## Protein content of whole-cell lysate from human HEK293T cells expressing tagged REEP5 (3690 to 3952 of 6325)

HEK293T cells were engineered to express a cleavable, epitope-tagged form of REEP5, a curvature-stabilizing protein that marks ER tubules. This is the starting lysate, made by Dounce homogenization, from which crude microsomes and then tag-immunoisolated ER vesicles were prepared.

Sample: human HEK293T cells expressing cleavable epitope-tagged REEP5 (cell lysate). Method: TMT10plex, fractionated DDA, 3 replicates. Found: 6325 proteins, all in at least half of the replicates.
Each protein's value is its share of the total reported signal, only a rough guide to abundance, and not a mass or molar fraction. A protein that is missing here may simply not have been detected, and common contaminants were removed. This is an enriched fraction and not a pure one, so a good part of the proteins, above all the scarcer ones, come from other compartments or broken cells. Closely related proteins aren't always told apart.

| Rank | Symbol | Protein id | Protein name | Amount (ppm) | Usual location |
| --- | --- | --- | --- | --- | --- |
| 3690 | PEX19 | P40855 | Peroxisomal biogenesis factor 19 | 24 | cytoplasm and peroxisome |
| 3691 | RFT1 | Q96AA3 | Man(5)GlcNAc(2)-PP-dolichol translocation protein RFT1 | 24 | endoplasmic reticulum |
| 3692 | BCL10 | O95999 | B-cell lymphoma/leukemia 10 | 24 | cytoplasm and perinuclear region |
| 3693 | AGPAT2 | O15120 | 1-acyl-sn-glycerol-3-phosphate acyltransferase beta | 24 | endoplasmic reticulum |
| 3694 | BLM | P54132 | RecQ-like DNA helicase BLM | 24 | nucleus |
| 3695 | GAR1 | Q9NY12 | H/ACA ribonucleoprotein complex subunit 1 | 24 | nucleus and nucleolus |
| 3696 | TMEM38B | Q9NVV0 | Trimeric intracellular cation channel type B | 24 | endoplasmic reticulum |
| 3697 | CHSY1 | Q86X52 | Chondroitin sulfate synthase 1 | 24 | Golgi and secreted |
| 3698 | QRICH1 | Q2TAL8 | Transcriptional regulator QRICH1 | 24 | nucleus and cytoplasm |
| 3699 | KEAP1 | Q14145 | Kelch-like ECH-associated protein 1 | 24 | cytoplasm and nucleus |
| 3700 | ATP6V1F | Q16864 | V-type proton ATPase subunit F | 24 | cytoplasmic vesicle and secretory vesicle |
| 3701 | PGAP1 | Q75T13 | GPI inositol-deacylase | 24 | endoplasmic reticulum |
| 3702 | RNPS1 | Q15287 | RNA-binding protein with serine-rich domain 1 | 24 | nucleus and cytoplasm |
| 3703 | PPP2R5C | Q13362 | Serine/threonine-protein phosphatase 2A 56 kDa regulatory subunit gamma isoform | 24 | nucleus and chromosome |
| 3704 | LLGL1 | Q15334 | Lethal(2) giant larvae protein homolog 1 | 24 | early endosome membrane and Golgi |
| 3705 | MFF | Q9GZY8 | Mitochondrial fission factor | 24 | mitochondrion and peroxisome |
| 3706 | NUP54 | Q7Z3B4 | Nucleoporin p54 | 24 | nucleus and nuclear pore complex |
| 3707 | ATF1 | P18846 | Cyclic AMP-dependent transcription factor ATF-1 | 23 | nucleus |
| 3708 | TBC1D9B | Q66K14 | TBC1 domain family member 9B | 23 | membrane |
| 3709 | ALDH6A1 | Q02252 | Methylmalonate-semialdehyde/malonate-semialdehyde dehydrogenase [acylating], mitochondrial | 23 | mitochondrion |
| 3710 | HERC1 | Q15751 | Probable E3 ubiquitin-protein ligase HERC1 | 23 | membrane and cytoplasm |
| 3711 | PALS1 | Q8N3R9 | Protein PALS1 | 23 | Golgi and cell membrane |
| 3712 | IFRD2 | Q12894 | Interferon-related developmental regulator 2 | 23 |  |
| 3713 | LIMD2 | Q9BT23 | LIM domain-containing protein 2 | 23 | cytoplasm and nucleus |
| 3714 | ATP6AP2 | O75787 | Renin receptor | 23 | endoplasmic reticulum and lysosome |
| 3715 | FIP1L1 | Q6UN15 | Pre-mRNA 3'-end-processing factor FIP1 | 23 | nucleus |
| 3716 | ZHX2 | Q9Y6X8 | Zinc fingers and homeoboxes protein 2 | 23 | nucleus |
| 3717 | POLA2 | Q14181 | DNA polymerase alpha subunit B | 23 | nucleus |
| 3718 | TBC1D2B | Q9UPU7 | TBC1 domain family member 2B | 23 | early endosome |
| 3719 | RTCA | O00442 | RNA 3'-terminal phosphate cyclase | 23 | nucleus and nucleoplasm |
| 3720 | HMMR | O75330 | Hyaluronan mediated motility receptor | 23 | cell surface and cytoplasm |
| 3721 | FSAF1 | Q8NDD1 | 40S small subunit processome assembly factor 1 | 23 | chromosome and nucleus |
| 3722 | TBC1D13 | Q9NVG8 | TBC1 domain family member 13 | 23 | membrane and cytoplasm |
| 3723 | LRIG2 | O94898 | Leucine-rich repeats and immunoglobulin-like domains protein 2 | 23 | cell membrane and cytoplasm |
| 3724 | SSX2IP | Q9Y2D8 | Afadin- and alpha-actinin-binding protein | 23 | cell junction and adherens junction |
| 3725 | MED20 | Q9H944 | Mediator of RNA polymerase II transcription subunit 20 | 23 | nucleus |
| 3726 | TTC19 | Q6DKK2 | Tetratricopeptide repeat protein 19, mitochondrial | 23 | mitochondrion |
| 3727 | RANBP10 | Q6VN20 | Ran-binding protein 10 | 23 | cytoplasm and cytosol |
| 3728 | GON4L | Q3T8J9 | GON-4-like protein | 23 | nucleus |
| 3729 | MCUR1 | Q96AQ8 | Mitochondrial calcium uniporter regulator 1 | 23 | mitochondrion |
| 3730 | PATZ1 | Q9HBE1 | POZ-, AT hook-, and zinc finger-containing protein 1 | 23 | nucleus |
| 3731 | NDE1 | Q9NXR1 | Nuclear distribution protein nudE homolog 1 | 23 | cytoplasm and cytoskeleton |
| 3732 | KBTBD4 | Q9NVX7 | Kelch repeat and BTB domain-containing protein 4 | 23 |  |
| 3733 | CEP120 | Q8N960 | Centrosomal protein of 120 kDa | 23 | cytoplasm and cytoskeleton |
| 3734 | ITCH | Q96J02 | E3 ubiquitin-protein ligase Itchy homolog | 23 | cell membrane and cytoplasm |
| 3735 | ZFYVE26 | Q68DK2 | Zinc finger FYVE domain-containing protein 26 | 23 | cytoplasm and cytoskeleton |
| 3736 | PHYH | O14832 | Phytanoyl-CoA dioxygenase, peroxisomal | 23 | peroxisome |
| 3737 | TSEN34 | Q9BSV6 | tRNA-splicing endonuclease subunit Sen34 | 23 | nucleus and nucleolus |
| 3738 | RPP40 | O75818 | Ribonuclease P protein subunit p40 | 23 | nucleus and nucleolus |
| 3739 | WBP4 | O75554 | WW domain-binding protein 4 | 23 | nucleus |
| 3740 | CLSPN | Q9HAW4 | Claspin | 23 | nucleus |
| 3741 | DMD | P11532 | Dystrophin | 23 | cell membrane and sarcolemma |
| 3742 | BAZ2A | Q9UIF9 | Bromodomain adjacent to zinc finger domain protein 2A | 23 | nucleus and nucleolus |
| 3743 | POLD2 | P49005 | DNA polymerase delta subunit 2 | 23 | nucleus |
| 3744 | URI1 | O94763 | Unconventional prefoldin RPB5 interactor 1 | 23 | nucleus and cytoplasm |
| 3745 | HELZ2 | Q9BYK8 | 3'-5' exoribonuclease HELZ2 | 23 | cytoplasm |
| 3746 | IFNGR1 | P15260 | Interferon gamma receptor 1 | 23 | cell membrane |
| 3747 | PKD2 | Q13563 | Polycystin-2 | 23 | cell projection and cilium membrane |
| 3748 | EOGT | Q5NDL2 | EGF domain-specific O-linked N-acetylglucosamine transferase | 23 | endoplasmic reticulum |
| 3749 | ZFYVE27 | Q5T4F4 | Protrudin | 23 | recycling endosome membrane and endoplasmic reticulum |
| 3750 | ESS2 | Q96DF8 | Splicing factor ESS-2 homolog | 23 | nucleus |
| 3751 | STX8 | Q9UNK0 | Syntaxin-8 | 23 | membrane |
| 3752 | TMEM70 | Q9BUB7 | Transmembrane protein 70, mitochondrial | 23 | mitochondrion |
| 3753 | TMEM192 | Q8IY95 | Transmembrane protein 192 | 23 | lysosome and late endosome |
| 3754 | CWF19L1 | Q69YN2 | CWF19-like protein 1 | 23 |  |
| 3755 | CCDC8 | Q9H0W5 | Coiled-coil domain-containing protein 8 | 23 | cytoplasm and cytoskeleton |
| 3756 | STRIP2 | Q9ULQ0 | Striatin-interacting protein 2 | 23 | cytoplasm |
| 3757 | KMT2C | Q8NEZ4 | Histone-lysine N-methyltransferase 2C | 23 | nucleus |
| 3758 | AKT2 | P31751 | RAC-beta serine/threonine-protein kinase | 23 | cytoplasm and nucleus |
| 3759 | GCAT | O75600 | 2-amino-3-ketobutyrate coenzyme A ligase, mitochondrial | 23 | mitochondrion and nucleus |
| 3760 | PAXBP1 | Q9Y5B6 | PAX3- and PAX7-binding protein 1 | 22 | nucleus |
| 3761 | SKP1 | P63208 | S-phase kinase-associated protein 1 | 22 |  |
| 3762 | TMEM209 | Q96SK2 | Transmembrane protein 209 | 22 | membrane and nucleus |
| 3763 | ATP6V0A2 | Q9Y487 | V-type proton ATPase 116 kDa subunit a 2 | 22 | cell membrane and endosome membrane |
| 3764 | LMO7 | Q8WWI1 | LIM domain only protein 7 | 22 |  |
| 3765 | YIF1B | Q5BJH7 | Protein YIF1B | 22 | endoplasmic reticulum and Golgi |
| 3766 | POLQ | O75417 | DNA polymerase theta | 22 | nucleus and chromosome |
| 3767 | ADA | P00813 | Adenosine deaminase | 22 | cell membrane and cell junction |
| 3768 | ARPC5 | O15511 | Actin-related protein 2/3 complex subunit 5 | 22 | cytoplasm and cytoskeleton |
| 3769 | METTL6 | Q8TCB7 | tRNA N(3)-cytidine methyltransferase METTL6 | 22 | cytoplasm and nucleus |
| 3770 | ATG4B | Q9Y4P1 | Cysteine protease ATG4B | 22 | cytoplasm and cytosol |
| 3771 | GXYLT1 | Q4G148 | Glucoside xylosyltransferase 1 | 22 | membrane |
| 3772 | ARHGEF10 | O15013 | Rho guanine nucleotide exchange factor 10 | 22 |  |
| 3773 | ERGIC2 | Q96RQ1 | Endoplasmic reticulum-Golgi intermediate compartment protein 2 | 22 | endoplasmic reticulum and Golgi |
| 3774 | TRMT61B | Q9BVS5 | tRNA (adenine(58)-N(1))-methyltransferase, mitochondrial | 22 | mitochondrion |
| 3775 | ORC3 | Q9UBD5 | Origin recognition complex subunit 3 | 22 | nucleus and chromosome |
| 3776 | BLVRB | P30043 | Flavin reductase (NADPH) | 22 | cytoplasm |
| 3777 | SDE2 | Q6IQ49 | Splicing regulator SDE2 | 22 | nucleus and cytoplasm |
| 3778 | DGAT1 | O75907 | Diacylglycerol O-acyltransferase 1 | 22 | endoplasmic reticulum |
| 3779 | SLAIN2 | Q9P270 | SLAIN motif-containing protein 2 | 22 | cytoplasm and cytoskeleton |
| 3780 | TSR3 | Q9UJK0 | 18S rRNA aminocarboxypropyltransferase | 22 | cytoplasm |
| 3781 | KDSR | Q06136 | 3-ketodihydrosphingosine reductase | 22 | endoplasmic reticulum |
| 3782 | ATF6B | Q99941 | Cyclic AMP-dependent transcription factor ATF-6 beta | 22 | endoplasmic reticulum and nucleus |
| 3783 | APP | P05067 | Amyloid-beta precursor protein | 22 | cell membrane and membrane |
| 3784 | PHLDB2 | Q86SQ0 | Pleckstrin homology-like domain family B member 2 | 22 | cytoplasm and cell cortex |
| 3785 | STX7 | O15400 | Syntaxin-7 | 22 | early endosome membrane |
| 3786 | MARK3 | P27448 | MAP/microtubule affinity-regulating kinase 3 | 22 | cell membrane and cell projection |
| 3787 | ARAF | P10398 | Serine/threonine-protein kinase A-Raf | 22 |  |
| 3788 | NACC1 | Q96RE7 | Nucleus accumbens-associated protein 1 | 22 | nucleus and cytoplasm |
| 3789 | CLN6 | Q9NWW5 | Ceroid-lipofuscinosis neuronal protein 6 | 22 | endoplasmic reticulum |
| 3790 | ZFAND6 | Q6FIF0 | AN1-type zinc finger protein 6 | 22 | cytoplasm |
| 3791 | SARS2 | Q9NP81 | Serine--tRNA ligase, mitochondrial | 22 | mitochondrion |
| 3792 | APLP2 | Q06481 | Amyloid beta precursor like protein 2 | 22 | cell membrane and nucleus |
| 3793 | HOMER2 | Q9NSB8 | Homer protein homolog 2 | 22 | cytoplasm and cell membrane |
| 3794 | SLC38A1 | Q9H2H9 | Sodium-coupled neutral amino acid symporter 1 | 22 | cell membrane |
| 3795 | BORCS5 | Q969J3 | BLOC-1-related complex subunit 5 | 22 | lysosome |
| 3796 | ANKRD26 | Q9UPS8 | Ankyrin repeat domain-containing protein 26 | 22 |  |
| 3797 | PDHX | O00330 | Pyruvate dehydrogenase protein X component, mitochondrial | 22 | mitochondrion |
| 3798 | INTS11 | Q5TA45 | Integrator complex subunit 11 | 22 | nucleus and cytoplasm |
| 3799 | RHOT2 | Q8IXI1 | Mitochondrial Rho GTPase 2 | 22 | mitochondrion |
| 3800 | CHUK | O15111 | Inhibitor of nuclear factor kappa-B kinase subunit alpha | 22 | cytoplasm and nucleus |
| 3801 | RIMOC1 | A6NDU8 | RAB7A-interacting MON1-CCZ1 complex subunit 1 | 22 | cytoplasm and cytosol |
| 3802 | ARL8B | Q9NVJ2 | ADP-ribosylation factor-like protein 8B | 22 | late endosome membrane and lysosome |
| 3803 | LASP1 | Q14847 | LIM and SH3 domain protein 1 | 22 | cytoplasm and cell cortex |
| 3804 | SNRNP27 | Q8WVK2 | U4/U6.U5 small nuclear ribonucleoprotein 27 kDa protein | 22 | nucleus |
| 3805 | SNX13 | Q9Y5W8 | Sorting nexin-13 | 22 | early endosome membrane |
| 3806 | SIRT5 | Q9NXA8 | NAD-dependent protein deacylase sirtuin-5, mitochondrial | 22 | mitochondrion and cytoplasm |
| 3807 | BRPF1 | P55201 | Peregrin | 22 | nucleus and chromosome |
| 3808 | BCAT1 | P54687 | Branched-chain-amino-acid aminotransferase, cytosolic | 22 | cytoplasm |
| 3809 | MED14 | O60244 | Mediator of RNA polymerase II transcription subunit 14 | 22 | nucleus |
| 3810 | ADAT2 | Q7Z6V5 | tRNA-specific adenosine deaminase 2 | 22 |  |
| 3811 | KLC3 | Q6P597 | Kinesin light chain 3 | 21 | cytoplasm and cytoskeleton |
| 3812 | PPP2R5A | Q15172 | Serine/threonine-protein phosphatase 2A 56 kDa regulatory subunit alpha isoform | 21 | cytoplasm and nucleus |
| 3813 | SEH1L | Q96EE3 | Nucleoporin SEH1 | 21 | chromosome and centromere |
| 3814 | PDCD6 | O75340 | Programmed cell death protein 6 | 21 | endoplasmic reticulum and cytoplasmic vesicle |
| 3815 | DNAAF2 | Q9NVR5 | Protein kintoun | 21 | cytoplasm and dynein axonemal particle |
| 3816 | MTPAP | Q9NVV4 | Poly(A) RNA polymerase, mitochondrial | 21 | cytoplasm and mitochondrion |
| 3817 | WDR4 | P57081 | tRNA (guanine-N(7)-)-methyltransferase non-catalytic subunit WDR4 | 21 | nucleus and chromosome |
| 3818 | NUDT15 | Q9NV35 | Nucleotide triphosphate diphosphatase NUDT15 | 21 |  |
| 3819 | CD46 | P15529 | Membrane cofactor protein | 21 | cytoplasmic vesicle and secretory vesicle |
| 3820 | CSNK1D | P48730 | Casein kinase I isoform delta | 21 | cytoplasm and nucleus |
| 3821 | CADM1 | Q9BY67 | Cell adhesion molecule 1 | 21 | cell membrane and synapse |
| 3822 | ITSN2 | Q9NZM3 | Intersectin-2 | 21 | cytoplasm |
| 3823 | PNPO | Q9NVS9 | Pyridoxine-5'-phosphate oxidase | 21 |  |
| 3824 | MEPCE | Q7L2J0 | 7SK snRNA methylphosphate capping enzyme | 21 | nucleus |
| 3825 | ZNF324 | O75467 | Zinc finger protein 324A | 21 | nucleus |
| 3826 | ZNF687 | Q8N1G0 | Zinc finger protein 687 | 21 | cytoplasm and nucleus |
| 3827 | MED6 | O75586 | Mediator of RNA polymerase II transcription subunit 6 | 21 | nucleus |
| 3828 | SPAST | Q9UBP0 | Spastin | 21 | membrane and endoplasmic reticulum |
| 3829 | GFM2 | Q969S9 | Ribosome-releasing factor 2, mitochondrial | 21 | mitochondrion |
| 3830 | RPGR | Q92834 | X-linked retinitis pigmentosa GTPase regulator | 21 | cytoplasm and cytoskeleton |
| 3831 | SLC5A6 | Q9Y289 | Sodium-dependent multivitamin transporter | 21 | cell membrane and apical cell membrane |
| 3832 | NEK1 | Q96PY6 | Serine/threonine-protein kinase Nek1 | 21 | nucleus and cytoplasm |
| 3833 | ARID1B | Q8NFD5 | AT-rich interactive domain-containing protein 1B | 21 | nucleus |
| 3834 | SAP30BP | Q9UHR5 | SAP30-binding protein | 21 | nucleus |
| 3835 | ZNHIT3 | Q15649 | Zinc finger HIT domain-containing protein 3 | 21 | cytoplasm and nucleus |
| 3836 | ASNSD1 | Q9NWL6 | Asparagine synthetase domain-containing protein 1 | 21 |  |
| 3837 | CSPP1 | Q1MSJ5 | Centrosome and spindle pole-associated protein 1 | 21 | cytoplasm and cytoskeleton |
| 3838 | ABHD10 | Q9NUJ1 | Palmitoyl-protein thioesterase ABHD10, mitochondrial | 21 | mitochondrion |
| 3839 | ANKRD44 | Q8N8A2 | Serine/threonine-protein phosphatase 6 regulatory ankyrin repeat subunit B | 21 |  |
| 3840 | PECR | Q9BY49 | Peroxisomal trans-2-enoyl-CoA reductase | 21 | peroxisome |
| 3841 | PHF8 | Q9UPP1 | Histone lysine demethylase PHF8 | 21 | nucleus and nucleolus |
| 3842 | SELENOS | Q9BQE4 | Selenoprotein S | 21 | endoplasmic reticulum and cytoplasm |
| 3843 | C2CD3 | Q4AC94 | C2 domain-containing protein 3 | 21 | cytoplasm and cytoskeleton |
| 3844 | RASA2 | Q15283 | Ras GTPase-activating protein 2 | 21 | cytoplasm and perinuclear region |
| 3845 | NARS2 | Q96I59 | Asparaginyl-tRNA synthetase | 21 | mitochondrion |
| 3846 | RAB23 | Q9ULC3 | Ras-related protein Rab-23 | 21 | cell membrane and cytoplasm |
| 3847 | VPS4A | Q9UN37 | Vacuolar protein sorting-associated protein 4A | 21 | late endosome membrane and midbody |
| 3848 | PSMD9 | O00233 | 26S proteasome non-ATPase regulatory subunit 9 | 21 |  |
| 3849 | PALM2AKAP2 | Q9Y2D5 | PALM2-AKAP2 fusion protein | 21 | apical cell membrane |
| 3850 | CHCHD6 | Q9BRQ6 | MICOS complex subunit MIC25 | 21 | mitochondrion |
| 3851 | DOCK8 | Q8NF50 | Dedicator of cytokinesis protein 8 | 21 | cytoplasm and cell membrane |
| 3852 | CNNM2 | Q9H8M5 | Metal transporter CNNM2 | 21 | cell membrane |
| 3853 | SETX | Q7Z333 | Probable helicase senataxin | 21 | nucleus and nucleoplasm |
| 3854 | ZWINT | O95229 | Outer kinetochore KNL1 complex subunit ZWINT | 21 | nucleus and chromosome |
| 3855 | GJA1 | P17302 | Gap junction alpha-1 protein | 21 | cell membrane and cell junction |
| 3856 | TDRKH | Q9Y2W6 | Tudor and KH domain-containing protein | 21 | cytoplasm and mitochondrion |
| 3857 | ABHD11 | Q8NFV4 | sn-1-specific diacylglycerol lipase ABHD11 | 21 | mitochondrion |
| 3858 | CRAT | P43155 | Carnitine O-acetyltransferase | 21 | endoplasmic reticulum and peroxisome |
| 3859 | RABGAP1L | Q5R372 | Rab GTPase-activating protein 1-like | 21 | cytoplasmic vesicle and early endosome |
| 3860 | RPRD1B | Q9NQG5 | Regulation of nuclear pre-mRNA domain-containing protein 1B | 21 | nucleus |
| 3861 | PARVB | Q9HBI1 | Beta-parvin | 21 | cell junction and focal adhesion |
| 3862 | PPM1L | Q5SGD2 | Protein phosphatase 1L | 21 | membrane |
| 3863 | LZIC | Q8WZA0 | Protein LZIC | 21 |  |
| 3864 | SNX9 | Q9Y5X1 | Sorting nexin-9 | 21 | cytoplasmic vesicle membrane and cell membrane |
| 3865 | RARS2 | Q5T160 | Probable arginine--tRNA ligase, mitochondrial | 21 | mitochondrion |
| 3866 | ALG14 | Q96F25 | UDP-N-acetylglucosamine transferase subunit ALG14 | 21 | endoplasmic reticulum |
| 3867 | LSM14A | Q8ND56 | Protein LSM14 homolog A | 21 | cytoplasm and p-body |
| 3868 | THUMPD1 | Q9NXG2 | THUMP domain-containing protein 1 | 21 |  |
| 3869 | KLHL18 | O94889 | Kelch-like protein 18 | 21 |  |
| 3870 | MLF2 | Q15773 | Myeloid leukemia factor 2 | 21 | cytoplasm and nucleus |
| 3871 | ADPRS | Q9NX46 | ADP-ribosylhydrolase ARH3 | 21 | nucleus and cytoplasm |
| 3872 | IKBKB | O14920 | Inhibitor of nuclear factor kappa-B kinase subunit beta | 21 | cytoplasm and nucleus |
| 3873 | NPM3 | O75607 | Nucleoplasmin-3 | 21 | nucleus and nucleolus |
| 3874 | ALKBH5 | Q6P6C2 | RNA demethylase ALKBH5 | 21 | nucleus |
| 3875 | GUF1 | Q8N442 | Translation factor GUF1, mitochondrial | 21 | mitochondrion |
| 3876 | CNNM4 | Q6P4Q7 | Metal transporter CNNM4 | 21 | cell membrane |
| 3877 | AP1S2 | P56377 | AP-1 complex subunit sigma-2 | 21 | Golgi and cytoplasmic vesicle membrane |
| 3878 | PPP1R10 | Q96QC0 | Serine/threonine-protein phosphatase 1 regulatory subunit 10 | 20 | nucleus and chromosome |
| 3879 | L3MBTL2 | Q969R5 | Lethal(3)malignant brain tumor-like protein 2 | 20 | nucleus |
| 3880 | VPS18 | Q9P253 | Vacuolar protein sorting-associated protein 18 homolog | 20 | late endosome membrane and lysosome |
| 3881 | TMEM106C | Q9BVX2 | Transmembrane protein 106C | 20 | endoplasmic reticulum and membrane |
| 3882 | NPAT | Q14207 | Protein NPAT | 20 | nucleus and cajal body |
| 3883 | INTS6 | Q9UL03 | Integrator complex subunit 6 | 20 | nucleus and chromosome |
| 3884 | STBD1 | O95210 | Starch-binding domain-containing protein 1 | 20 | preautophagosomal structure membrane and endoplasmic reticulum |
| 3885 | RPUSD3 | Q6P087 | Mitochondrial mRNA pseudouridine synthase RPUSD3 | 20 | mitochondrion |
| 3886 | CRKL | P46109 | Crk-like protein | 20 |  |
| 3887 | NDUFAF5 | Q5TEU4 | Arginine-hydroxylase NDUFAF5, mitochondrial | 20 | mitochondrion |
| 3888 | CHM | P24386 | Rab proteins geranylgeranyltransferase component A 1 | 20 | cytoplasm and cytosol |
| 3889 | MACROH2A2 | Q9P0M6 | Core histone macro-H2A.2 | 20 | nucleus and chromosome |
| 3890 | SIPA1L1 | O43166 | Signal-induced proliferation-associated 1-like protein 1 | 20 | cytoplasm and cytoskeleton |
| 3891 | CDKN2A | P42771 | Cyclin-dependent kinase inhibitor 2A | 20 | cytoplasm and nucleus |
| 3892 | ORC4 | O43929 | Origin recognition complex subunit 4 | 20 | nucleus |
| 3893 | CEP85 | Q6P2H3 | Centrosomal protein of 85 kDa | 20 | cytoplasm and cytoskeleton |
| 3894 | FRRS1 | Q6ZNA5 | Ferric-chelate reductase 1 | 20 | membrane |
| 3895 | PEX6 | Q13608 | Peroxisomal ATPase PEX6 | 20 | cytoplasm and cytosol |
| 3896 | CDCA2 | Q69YH5 | Cell division cycle-associated protein 2 | 20 | nucleus |
| 3897 | TACC2 | O95359 | Transforming acidic coiled-coil-containing protein 2 | 20 | cytoplasm and nucleus |
| 3898 | CDK7 | P50613 | Cyclin-dependent kinase 7 | 20 | nucleus and cytoplasm |
| 3899 | LMBRD2 | Q68DH5 | G-protein coupled receptor-associated protein LMBRD2 | 20 | cell membrane |
| 3900 | ZNF711 | Q9Y462 | Zinc finger protein 711 | 20 | nucleus |
| 3901 | ABRAXAS1 | Q6UWZ7 | BRCA1-A complex subunit Abraxas 1 | 20 | nucleus |
| 3902 | SMAP2 | Q8WU79 | Stromal membrane-associated protein 2 | 20 | cytoplasm |
| 3903 | PPP1R13B | Q96KQ4 | Apoptosis-stimulating of p53 protein 1 | 20 | cytoplasm and nucleus |
| 3904 | HIF1AN | Q9NWT6 | Hypoxia-inducible factor 1-alpha inhibitor | 20 | nucleus and cytoplasm |
| 3905 | SETD7 | Q8WTS6 | Histone-lysine N-methyltransferase SETD7 | 20 | nucleus and chromosome |
| 3906 | HLA-F | P30511 | HLA class I histocompatibility antigen, alpha chain F | 20 | cell membrane and early endosome membrane |
| 3907 | TOR3A | Q9H497 | Torsin-3A | 20 | cytoplasm and endoplasmic reticulum |
| 3908 | FKBP14 | Q9NWM8 | Peptidyl-prolyl cis-trans isomerase FKBP14 | 20 | endoplasmic reticulum |
| 3909 | AGGF1 | Q8N302 | Angiogenic factor with G patch and FHA domains 1 | 20 | cytoplasm and secreted |
| 3910 | TRMT1 | Q9NXH9 | tRNA (guanine(26)-N(2))-dimethyltransferase | 20 | mitochondrion and nucleus |
| 3911 | MRPL17 | Q9NRX2 | Large ribosomal subunit protein bL17m | 20 | mitochondrion |
| 3912 | MTF2 | Q9Y483 | Metal-response element-binding transcription factor 2 | 20 | nucleus |
| 3913 | SCAMP2 | O15127 | Secretory carrier-associated membrane protein 2 | 20 | Golgi and recycling endosome membrane |
| 3914 | NSUN4 | Q96CB9 | 5-cytosine rRNA methyltransferase NSUN4 | 20 | mitochondrion |
| 3915 | MEF2C | Q06413 | Myocyte-specific enhancer factor 2C | 20 | nucleus and cytoplasm |
| 3916 | ZBTB34 | Q8NCN2 | Zinc finger and BTB domain-containing protein 34 | 20 | nucleus |
| 3917 | C5orf22 | Q49AR2 | UPF0489 protein C5orf22 | 20 |  |
| 3918 | RAP2B | P61225 | Ras-related protein Rap-2b | 20 | recycling endosome membrane |
| 3919 | NECAP2 | Q9NVZ3 | Adaptin ear-binding coat-associated protein 2 | 20 | cytoplasmic vesicle and clathrin-coated vesicle membrane |
| 3920 | EIF2B5 | Q13144 | Translation initiation factor eIF2B subunit epsilon | 20 | cytoplasm and cytosol |
| 3921 | NSL1 | Q96IY1 | Kinetochore-associated protein NSL1 homolog | 20 | nucleus and chromosome |
| 3922 | UTP3 | Q9NQZ2 | Something about silencing protein 10 | 20 | nucleus and nucleolus |
| 3923 | SKA1 | Q96BD8 | SKA complex subunit 1 | 20 | cytoplasm and cytoskeleton |
| 3924 | DNA2 | P51530 | DNA replication ATP-dependent helicase/nuclease DNA2 | 20 | nucleus and mitochondrion |
| 3925 | NME3 | Q13232 | Nucleoside diphosphate kinase 3 | 20 | mitochondrion and cytoplasm |
| 3926 | GEMIN6 | Q8WXD5 | Gem-associated protein 6 | 20 | nucleus and nucleoplasm |
| 3927 | S100A10 | P60903 | Protein S100-A10 | 20 |  |
| 3928 | HABP4 | Q5JVS0 | Intracellular hyaluronan-binding protein 4 | 20 | nucleus and cytoplasm |
| 3929 | MRPL22 | Q9NWU5 | Large ribosomal subunit protein uL22m | 20 | mitochondrion |
| 3930 | MTMR12 | Q9C0I1 | Myotubularin-related protein 12 | 20 | cytoplasm and sarcoplasmic reticulum |
| 3931 | DAZAP1 | Q96EP5 | DAZ-associated protein 1 | 19 | cytoplasm and nucleus |
| 3932 | MVK | Q03426 | Mevalonate kinase | 19 | cytoplasm and peroxisome |
| 3933 | EVI5 | O60447 | Ecotropic viral integration site 5 protein homolog | 19 | nucleus and cytoplasm |
| 3934 | SULF1 | Q8IWU6 | Extracellular sulfatase Sulf-1 | 19 | endoplasmic reticulum and Golgi |
| 3935 | ZFYVE19 | Q96K21 | Abscission/NoCut checkpoint regulator | 19 | cytoplasm and cytoskeleton |
| 3936 | ATE1 | O95260 | Arginyl-tRNA--protein transferase 1 | 19 | nucleus and cytoplasm |
| 3937 | LRCH3 | Q96II8 | DISP complex protein LRCH3 | 19 | cytoplasm |
| 3938 | ASAP2 | O43150 | Arf-GAP with SH3 domain, ANK repeat and PH domain-containing protein 2 | 19 | cytoplasm and Golgi |
| 3939 | NMRAL1 | Q9HBL8 | NmrA-like family domain-containing protein 1 | 19 | cytoplasm and perinuclear region |
| 3940 | ZNF217 | O75362 | Zinc finger protein 217 | 19 | nucleus |
| 3941 | SCAI | Q8N9R8 | Protein SCAI | 19 | membrane and nucleus |
| 3942 | KIF3C | O14782 | Kinesin-like protein KIF3C | 19 | cytoplasm and cytoskeleton |
| 3943 | MCCC1 | Q96RQ3 | Methylcrotonoyl-CoA carboxylase subunit alpha, mitochondrial | 19 | mitochondrion |
| 3944 | DCTPP1 | Q9H773 | dCTP pyrophosphatase 1 | 19 | mitochondrion and nucleus |
| 3945 | HEATR5B | Q9P2D3 | HEAT repeat-containing protein 5B | 19 | cytoplasm and perinuclear region |
| 3946 | CSNK1G2 | P78368 | Casein kinase I isoform gamma-2 | 19 | cytoplasm and cell cortex |
| 3947 | DBT | P11182 | Lipoamide acyltransferase component of branched-chain alpha-keto acid dehydrogenase complex, mitochondrial | 19 | mitochondrion |
| 3948 | IFT57 | Q9NWB7 | Intraflagellar transport protein 57 homolog | 19 | cell projection and cilium |
| 3949 | PAXIP1 | Q6ZW49 | PAX-interacting protein 1 | 19 | nucleus and chromosome |
| 3950 | UQCRQ | O14949 | Cytochrome b-c1 complex subunit 8 | 19 | mitochondrion |
| 3951 | TXNDC16 | Q9P2K2 | Thioredoxin domain-containing protein 16 | 19 | secreted and endoplasmic reticulum |
| 3952 | EMC8 | O43402 | ER membrane protein complex subunit 8 | 19 | endoplasmic reticulum |